Title: Whole-cell proteome of scrambled-guide control mouse MutuDC dendritic cells (1 to 398 of 5185)

MutuDC cells, a mouse line resembling cross-presenting type 1 conventional dendritic cells, were transduced with a scrambled CRISPR guide. They served as controls for cells lacking asparagine endopeptidase (AEP, also called legumain), a lysosomal protease. The study examined how perforin-2, a pore-forming protein that lets antigens escape endocytic compartments, is proteolytically processed.

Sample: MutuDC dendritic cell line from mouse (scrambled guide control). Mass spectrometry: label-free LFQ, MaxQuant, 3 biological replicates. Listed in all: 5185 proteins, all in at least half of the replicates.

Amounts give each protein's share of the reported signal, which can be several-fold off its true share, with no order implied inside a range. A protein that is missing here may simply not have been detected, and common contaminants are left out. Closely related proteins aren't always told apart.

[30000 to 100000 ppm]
Actb (Actin, cytoplasmic 1).

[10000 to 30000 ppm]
Eef1a1 (Elongation factor 1-alpha 1); Gapdh (Glyceraldehyde-3-phosphate dehydrogenase); H1-3 (Histone H1.3); H2bc4/H2bc9/H2bc7/… (Histone H2B type 1-C/E/G); H4c1 (Histone H4); Hist1h2ap/Hist1h2ao/Hist1h2an/… (Histone H2A type 1-P); Hsp90ab1 (Heat shock protein HSP 90-beta); Hspa5 (Endoplasmic reticulum chaperone BiP); Hspa8 (Heat shock cognate 71 kDa protein); Tmsb4x (Thymosin beta-4).

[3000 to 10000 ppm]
Actc1/Actg2/Acta2 (Actin, alpha cardiac muscle 1); Actg1 (Actin, cytoplasmic 2); Anxa6 (Annexin A6); Atp5f1a (ATP synthase F(1) complex subunit alpha, mitochondrial); Atp5f1b (ATP synthase F(1) complex catalytic subunit beta, mitochondrial); Calr (Calreticulin); Cap1 (Adenylyl cyclase-associated protein 1); Cfl1 (Cofilin-1); Ckb (Creatine kinase B-type); Coro1a (Coronin-1A); Eef2 (Elongation factor 2); Eif4a1 (Eukaryotic initiation factor 4A-I); Eno1 (Alpha-enolase); Gdi2 (Rab GDP dissociation inhibitor beta); H2-Ab1 (H-2 class II histocompatibility antigen, A beta chain); Hmgb2 (High mobility group protein B2); Hnrnpa2b1 (Heterogeneous nuclear ribonucleoproteins A2/B1); Hnrnpk (Heterogeneous nuclear ribonucleoprotein K); Hsp90aa1 (Heat shock protein HSP 90-alpha); Hsp90b1 (Endoplasmin); Hspd1 (60 kDa heat shock protein, mitochondrial); Lcp1 (Plastin-2); Ldha (L-lactate dehydrogenase A chain).
Mdh2 (Malate dehydrogenase, mitochondrial); Myh9 (Myosin-9); Ncl (Nucleolin); P4hb (Protein disulfide-isomerase); Pdia3 (Protein disulfide-isomerase A3); Pfn1 (Profilin-1); Pkm (Pyruvate kinase PKM); Ppia (Peptidyl-prolyl cis-trans isomerase A); Ptma (Prothymosin alpha); Rps27a/Uba52/Ubb/… (Ubiquitin-ribosomal protein eS31 fusion protein); S100a11 (Protein S100-A11); Tagln2 (Transgelin-2); Tln1 (Talin-1); Tmsb10 (Thymosin beta-10); Tuba1b (Tubulin alpha-1B chain); Tubb5 (Tubulin beta-5 chain); Vcp (Transitional endoplasmic reticulum ATPase); Vim (Vimentin); Wdr1 (WD repeat-containing protein 1); Ywhaz (14-3-3 protein zeta/delta).

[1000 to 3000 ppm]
Aars1 (Alanine--tRNA ligase, cytoplasmic); Actn1 (Alpha-actinin-1); Actr2 (Actin-related protein 2); Actr3 (Actin-related protein 3); Aldoa (Fructose-bisphosphate aldolase A); Anxa5 (Annexin A5); Arhgdia (Rho GDP-dissociation inhibitor 1); Arpc1b (Actin-related protein 2/3 complex subunit 1B); Calm3/Calm2/Calm1 (Calmodulin-3); Cct2 (T-complex protein 1 subunit beta); Cct3 (T-complex protein 1 subunit gamma); Cct5 (T-complex protein 1 subunit epsilon); Cct6a (T-complex protein 1 subunit zeta); Cct7 (T-complex protein 1 subunit eta); Cct8 (T-complex protein 1 subunit theta); Cd74 (H-2 class II histocompatibility antigen gamma chain); Clic1 (Chloride intracellular channel protein 1); Cltc (Clathrin heavy chain 1); Cotl1 (Coactosin-like protein); Dbi (Acyl-CoA-binding protein); Ddx39a (ATP-dependent RNA helicase DDX39A); Ddx3x/D1Pas1 (ATP-dependent RNA helicase DDX3X); Ddx5 (Probable ATP-dependent RNA helicase DDX5); Dhx9 (ATP-dependent RNA helicase A); Dpysl2 (Dihydropyrimidinase-related protein 2); Dync1h1 (Cytoplasmic dynein 1 heavy chain 1); Eef1g (Elongation factor 1-gamma); Eprs1 (Bifunctional glutamate/proline--tRNA ligase); Erp29 (Endoplasmic reticulum resident protein 29).
Fasn (Fatty acid synthase); Fdps (Farnesyl pyrophosphate synthase); Gnai2 (Guanine nucleotide-binding protein G(i) subunit alpha-2); Gnb2 (Guanine nucleotide-binding protein G(I)/G(S)/G(T) subunit beta-2); Got2 (Aspartate aminotransferase, mitochondrial); Gpi (Glucose-6-phosphate isomerase); Gsn (Gelsolin); H1-2 (Histone H1.2); H1-4 (Histone H1.4); H1-5 (Histone H1.5); H2-Aa (H-2 class II histocompatibility antigen, A-B alpha chain); H2ax (Histone H2AX); H2az2/H2az1 (Histone H2A.V); H3c2/H3c1 (Histone H3.2); Hmgb1 (High mobility group protein B1); Hnrnpa1 (Heterogeneous nuclear ribonucleoprotein A1); Hnrnpa3 (Heterogeneous nuclear ribonucleoprotein A3); Hnrnpc (Heterogeneous nuclear ribonucleoproteins C1/C2); Hnrnpf (Heterogeneous nuclear ribonucleoprotein F); Hnrnpl (Heterogeneous nuclear ribonucleoprotein L); Hnrnpm (Heterogeneous nuclear ribonucleoprotein M); Hnrnpu (Heterogeneous nuclear ribonucleoprotein U); Hspa4 (Heat shock 70 kDa protein 4); Hspa9 (Stress-70 protein, mitochondrial); Hspe1 (10 kDa heat shock protein, mitochondrial); Hyou1 (Hypoxia up-regulated protein 1); Inpp5d (Phosphatidylinositol 3,4,5-trisphosphate 5-phosphatase 1); Iqgap1 (Ras GTPase-activating-like protein IQGAP1); Kpnb1 (Importin subunit beta-1).
Lgals3 (Galectin-3); Lmnb1 (Lamin-B1); Macroh2a1 (Core histone macro-H2A.1); Mpeg1 (Macrophage-expressed gene 1 protein); Msn (Moesin); Myl6 (Myosin light polypeptide 6); Niban1 (Protein Niban 1); Nme1 (Nucleoside diphosphate kinase A); Npm1 (Nucleophosmin); Pabpc1 (Polyadenylate-binding protein 1); Pcbp1 (Poly(rC)-binding protein 1); Pcna (Proliferating cell nuclear antigen); Pdia4 (Protein disulfide-isomerase A4); Pdia6 (Protein disulfide-isomerase A6); Pfkp (ATP-dependent 6-phosphofructokinase, platelet type); Pgam1 (Phosphoglycerate mutase 1); Pgk1 (Phosphoglycerate kinase 1); Plbd1 (Phospholipase B-like 1); Ppib (Peptidyl-prolyl cis-trans isomerase B); Ppp2r1a (Serine/threonine-protein phosphatase 2A 65 kDa regulatory subunit A alpha isoform); Prdx1 (Peroxiredoxin-1); Prdx2 (Peroxiredoxin-2); Psap (Prosaposin); Psat1 (Phosphoserine aminotransferase); Psme1 (Proteasome activator complex subunit 1); Ptbp1 (Polypyrimidine tract-binding protein 1); Rack1 (Small ribosomal subunit protein RACK1); Ran (GTP-binding nuclear protein Ran); Rpl12 (Large ribosomal subunit protein uL11).
Rpl14 (Large ribosomal subunit protein eL14); Rpl17 (Large ribosomal subunit protein uL22); Rpl23a (Large ribosomal subunit protein uL23); Rpl3 (Large ribosomal subunit protein uL3); Rpl4 (Large ribosomal subunit protein uL4); Rpl5 (Large ribosomal subunit protein uL18); Rpl6 (Large ribosomal subunit protein eL6); Rpl7 (Large ribosomal subunit protein uL30); Rpl7a (Large ribosomal subunit protein eL8); Rplp0 (Large ribosomal subunit protein uL10); Rplp2 (Large ribosomal subunit protein P2); Rpn1 (Dolichyl-diphosphooligosaccharide--protein glycosyltransferase subunit 1); Rps13 (Small ribosomal subunit protein uS15); Rps18 (Small ribosomal subunit protein uS13); Rps19 (Small ribosomal subunit protein eS19); Rps2 (Small ribosomal subunit protein uS5); Rps3 (Small ribosomal subunit protein uS3); Rps3a (Small ribosomal subunit protein eS1); Rps4x (Small ribosomal subunit protein eS4); Rps6 (Small ribosomal subunit protein eS6); Rps7 (Small ribosomal subunit protein eS7); Rps8 (Small ribosomal subunit protein eS8); Rpsa (Small ribosomal subunit protein uS2); Shmt2 (Serine hydroxymethyltransferase, mitochondrial); Slc25a5 (ADP/ATP translocase 2); Sod1 (Superoxide dismutase [Cu-Zn]); Stip1 (Stress-induced-phosphoprotein 1); Taldo1 (Transaldolase); Tcp1 (T-complex protein 1 subunit alpha).
Tkt (Transketolase); Top2a (DNA topoisomerase 2-alpha); Tpi1 (Triosephosphate isomerase); Tpm3 (Tropomyosin alpha-3 chain); Tpm4 (Tropomyosin alpha-4 chain); Txn (Thioredoxin); Wdfy4 (WD repeat- and FYVE domain-containing protein 4); Ywhae (14-3-3 protein epsilon); Ywhah (14-3-3 protein eta).

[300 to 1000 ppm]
Abracl (Costars family protein ABRACL); Acadl (Long-chain specific acyl-CoA dehydrogenase, mitochondrial); Acly (ATP-citrate synthase); Aco2 (Aconitate hydratase, mitochondrial); Actn4 (Alpha-actinin-4); Ahcy (Adenosylhomocysteinase); Aldh18a1 (Delta-1-pyrroline-5-carboxylate synthase); Alyref (THO complex subunit 4); Anp32a (Acidic leucine-rich nuclear phosphoprotein 32 family member A); Anp32e (Acidic leucine-rich nuclear phosphoprotein 32 family member E); Anxa1 (Annexin A1); Ap1b1 (AP-1 complex subunit beta-1); Aprt (Adenine phosphoribosyltransferase); Arf1/Arf3 (ADP-ribosylation factor 1); Arpc2 (Actin-related protein 2/3 complex subunit 2); Arpc3 (Actin-related protein 2/3 complex subunit 3); Arpc4 (Actin-related protein 2/3 complex subunit 4); Atic (Bifunctional purine biosynthesis protein ATIC); Atp1a1 (Sodium/potassium-transporting ATPase subunit alpha-1); Atp2a2 (Sarcoplasmic/endoplasmic reticulum calcium ATPase 2); Atp5f1c (ATP synthase F(1) complex subunit gamma, mitochondrial); Atp5pb (ATP synthase peripheral stalk subunit b, mitochondrial); Atp5pd (ATP synthase peripheral stalk subunit d, mitochondrial); Cand1 (Cullin-associated NEDD8-dissociated protein 1); Canx (Calnexin); Caprin1 (Caprin-1).
Capza2 (F-actin-capping protein subunit alpha-2); Capzb (F-actin-capping protein subunit beta); Cct4 (T-complex protein 1 subunit delta); Cdc42 (Cell division control protein 42 homolog); Chd4 (Chromodomain-helicase-DNA-binding protein 4); Copa (Coatomer subunit alpha); Crip1 (Cysteine-rich protein 1); Cs (Citrate synthase, mitochondrial); Cyrib (CYFIP-related Rac1 interactor B); Dars1 (Aspartate--tRNA ligase, cytoplasmic); Ddb1 (DNA damage-binding protein 1); Ddx21 (Nucleolar RNA helicase 2); Dhx15 (ATP-dependent RNA helicase DHX15); Dld (Dihydrolipoyl dehydrogenase, mitochondrial); Dnmt1 (DNA (cytosine-5)-methyltransferase 1); Eef1b (Elongation factor 1-beta); Eef1d (Elongation factor 1-delta); Eftud2 (116 kDa U5 small nuclear ribonucleoprotein component); Eif2s3x/Eif2s3y (Eukaryotic translation initiation factor 2 subunit 3, X-linked); Eif3a (Eukaryotic translation initiation factor 3 subunit A); Eif3b (Eukaryotic translation initiation factor 3 subunit B); Eif3l (Eukaryotic translation initiation factor 3 subunit L); Eif4a3 (Eukaryotic initiation factor 4A-III); Eif5a/Eif5a2 (Eukaryotic translation initiation factor 5A-1); Elavl1 (ELAV-like protein 1); Esyt1 (Extended synaptotagmin-1).
Etfa (Electron transfer flavoprotein subunit alpha, mitochondrial); Fermt3 (Fermitin family homolog 3); Fh (Fumarate hydratase, mitochondrial); Fkbp4 (Peptidyl-prolyl cis-trans isomerase FKBP4); Fus (RNA-binding protein FUS); G3bp1 (Ras GTPase-activating protein-binding protein 1); Ganab (Neutral alpha-glucosidase AB); Gars1 (Glycine--tRNA ligase); Glud1 (Glutamate dehydrogenase 1, mitochondrial); Got1 (Aspartate aminotransferase, cytoplasmic); H1-0 (Histone H1.0); H1-1 (Histone H1.1); Hadha (Trifunctional enzyme subunit alpha, mitochondrial); Hcls1 (Hematopoietic lineage cell-specific protein); Hdlbp (Vigilin); Hint1 (Adenosine 5'-monophosphoramidase HINT1); Hmgcs1 (Hydroxymethylglutaryl-CoA synthase, cytoplasmic); Hnrnpa0 (Heterogeneous nuclear ribonucleoprotein A0); Hnrnpab (Heterogeneous nuclear ribonucleoprotein A/B); Hnrnpd (Heterogeneous nuclear ribonucleoprotein D0); Hnrnph1 (Heterogeneous nuclear ribonucleoprotein H); Iars1 (Isoleucine--tRNA ligase, cytoplasmic); Ifi211 (Interferon-activable protein 211); Impdh2 (Inosine-5'-monophosphate dehydrogenase 2); Ipo5 (Importin-5); Irf2bp2 (Interferon regulatory factor 2-binding protein 2).
Irf8 (Interferon regulatory factor 8); Isyna1 (Inositol-3-phosphate synthase 1); Kars1 (Lysine--tRNA ligase); Khsrp (Far upstream element-binding protein 2); Lap3 (Cytosol aminopeptidase); Lbr (Delta(14)-sterol reductase LBR); Lgals1 (Galectin-1); Lrrc59 (Leucine-rich repeat-containing protein 59); Lsp1 (Lymphocyte-specific protein 1); Man2b1 (Lysosomal alpha-mannosidase); Manf (Mesencephalic astrocyte-derived neurotrophic factor); Matr3 (Matrin-3); Mcm2 (DNA replication licensing factor MCM2); Mcm3 (DNA replication licensing factor MCM3); Mcm4 (DNA replication licensing factor MCM4); Mcm5 (DNA replication licensing factor MCM5); Mcm6 (DNA replication licensing factor MCM6); Mcm7 (DNA replication licensing factor MCM7); Mdh1 (Malate dehydrogenase, cytoplasmic); Me2 (NAD-dependent malic enzyme, mitochondrial); Mfge8 (Lactadherin); Mki67 (Proliferation marker protein Ki-67); Mthfd1 (C-1-tetrahydrofolate synthase, cytoplasmic); Mybbp1a (Myb-binding protein 1A); Myl12b (Myosin regulatory light chain 12B); Naca (Nascent polypeptide-associated complex subunit alpha).
Nampt (Nicotinamide phosphoribosyltransferase); Nono (Non-POU domain-containing octamer-binding protein); Nop56 (Nucleolar protein 56); Nop58 (Nucleolar protein 58); Oat (Ornithine aminotransferase, mitochondrial); Oxct1 (Succinyl-CoA:3-ketoacid coenzyme A transferase 1, mitochondrial); Pa2g4 (Proliferation-associated protein 2G4); Paics (Bifunctional phosphoribosylaminoimidazole carboxylase/phosphoribosylaminoimidazole succinocarboxamide synthetase); Palld (Palladin); Pcbp2 (Poly(rC)-binding protein 2); Pdcd6ip (Programmed cell death 6-interacting protein); Plcg2 (1-phosphatidylinositol 4,5-bisphosphate phosphodiesterase gamma-2); Ppp1ca (Serine/threonine-protein phosphatase PP1-alpha catalytic subunit); Prdx4 (Peroxiredoxin-4); Prdx5 (Peroxiredoxin-5, mitochondrial); Prmt1 (Protein arginine N-methyltransferase 1); Prpf19 (Pre-mRNA-processing factor 19); Prpf8 (Pre-mRNA-processing-splicing factor 8); Psma2 (Proteasome subunit alpha type-2); Psma3 (Proteasome subunit alpha type-3); Psma6 (Proteasome subunit alpha type-6); Psma7 (Proteasome subunit alpha type-7); Psmb1 (Proteasome subunit beta type-1); Psmc2 (26S proteasome regulatory subunit 7); Psmc5 (26S proteasome regulatory subunit 8); Psmd1 (26S proteasome non-ATPase regulatory subunit 1).
Psmd11 (26S proteasome non-ATPase regulatory subunit 11); Psmd2 (26S proteasome non-ATPase regulatory subunit 2); Psme2 (Proteasome activator complex subunit 2); Ptms (Parathymosin); Ptpn6 (Tyrosine-protein phosphatase non-receptor type 6); Pygb (Glycogen phosphorylase, brain form); Rab11b/Rab11a (Ras-related protein Rab-11B); Rab1a (Ras-related protein Rab-1A); Rab1b (Ras-related protein Rab-1B); Rab7a (Ras-related protein Rab-7a); Ranbp1 (Ran-specific GTPase-activating protein); Rars1 (Arginine--tRNA ligase, cytoplasmic); Rbbp7 (Histone-binding protein RBBP7); Rbmxl1 (RNA binding motif protein, X-linked-like-1); Rnh1 (Ribonuclease inhibitor); Rnpep (Aminopeptidase B); Rpl10a (Large ribosomal subunit protein uL1); Rpl11 (Large ribosomal subunit protein uL5); Rpl13 (Large ribosomal subunit protein eL13); Rpl13a (Large ribosomal subunit protein uL13); Rpl18 (Large ribosomal subunit protein eL18); Rpl18a (Large ribosomal subunit protein eL20); Rpl19 (Large ribosomal subunit protein eL19); Rpl21 (Large ribosomal subunit protein eL21); Rpl23 (Large ribosomal subunit protein uL14); Rpl24 (Large ribosomal subunit protein eL24).
Rpl27 (Large ribosomal subunit protein eL27); Rpl28 (Large ribosomal subunit protein eL28); Rpl30 (Large ribosomal subunit protein eL30); Rpl35 (Large ribosomal subunit protein uL29); Rpl9 (Large ribosomal subunit protein uL6); Rplp1 (Large ribosomal subunit protein P1); Rpn2 (Dolichyl-diphosphooligosaccharide--protein glycosyltransferase subunit 2); Rps10 (Small ribosomal subunit protein eS10); Rps11 (Small ribosomal subunit protein uS17); Rps12 (Small ribosomal subunit protein eS12); Rps14 (Small ribosomal subunit protein uS11); Rps15a (Small ribosomal subunit protein uS8); Rps16 (Small ribosomal subunit protein uS9); Rps17 (Small ribosomal subunit protein eS17); Rps20 (Small ribosomal subunit protein uS10); Rps21 (Small ribosomal subunit protein eS21); Rps23 (Small ribosomal subunit protein uS12); Rps25 (Small ribosomal subunit protein eS25); Rps26 (Small ribosomal subunit protein eS26); Rps28 (Small ribosomal subunit protein eS28); Rps5 (Small ribosomal subunit protein uS7); Rps9 (Small ribosomal subunit protein uS4); Rrbp1 (Ribosome-binding protein 1); Rrm1 (Ribonucleoside-diphosphate reductase large subunit); Rtn1 (Reticulon-1); Septin7 (Septin-7).
Serbp1 (SERPINE1 mRNA-binding protein 1); Set (Protein SET); Sf3b1 (Splicing factor 3B subunit 1); Sf3b3 (Splicing factor 3B subunit 3); Sfpq (Splicing factor, proline- and glutamine-rich); Sh3bgrl3 (SH3 domain-binding glutamic acid-rich-like protein 3); Sh3bp1 (SH3 domain-binding protein 1); Shtn1 (Shootin-1); Slc25a4 (ADP/ATP translocase 1); Smarca5 (SWI/SNF-related matrix-associated actin-dependent regulator of chromatin subfamily A member 5); Smc4 (Structural maintenance of chromosomes protein 4); Snd1 (Staphylococcal nuclease domain-containing protein 1); Snrnp200 (U5 small nuclear ribonucleoprotein 200 kDa helicase); Snrpd3 (Small nuclear ribonucleoprotein Sm D3); Snx2 (Sorting nexin-2); Sri (Sorcin); Srsf3 (Serine/arginine-rich splicing factor 3); Ssb (Lupus La protein homolog); Syncrip (Heterogeneous nuclear ribonucleoprotein Q); Tardbp (TAR DNA-binding protein 43); Tlr3 (Toll-like receptor 3); Tpr (Nucleoprotein TPR); Tpt1 (Translationally-controlled tumor protein); Tubb4b/Tubb4a (Tubulin beta-4B chain); U2af2 (Splicing factor U2AF 65 kDa subunit); Uba1 (Ubiquitin-like modifier-activating enzyme 1).
Uggt1 (UDP-glucose:glycoprotein glucosyltransferase 1); Vars1 (Valine--tRNA ligase); Vcl (Vinculin); Vdac1 (Non-selective voltage-gated ion channel VDAC1); Vdac2 (Non-selective voltage-gated ion channel VDAC2); Vdac3 (Non-selective voltage-gated ion channel VDAC3); Vps35 (Vacuolar protein sorting-associated protein 35); Ybx1 (Y-box-binding protein 1); Ywhab (14-3-3 protein beta/alpha); Ywhag (14-3-3 protein gamma); Ywhaq (14-3-3 protein theta).

Actin, histones, chaperones and glycolytic enzymes dominate the top of the list. The MHC class II beta chain H2-Ab1 also ranks among the most abundant proteins, fitting the antigen-presenting role of dendritic cells.